**MGAL_10B013957 (Succinate dehydrogenase [ubiquinone] iron-sulfur subunit, mitochondrial), Mytilus galloprovincialis**

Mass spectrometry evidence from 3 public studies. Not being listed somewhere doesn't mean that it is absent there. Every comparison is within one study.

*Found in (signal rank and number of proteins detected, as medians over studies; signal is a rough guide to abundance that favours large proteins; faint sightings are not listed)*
oocytes: #160 of 2700 (1 study)
hemocytes: #220 of 1100 (1 study)
gill: #540 of 3600 (1 study)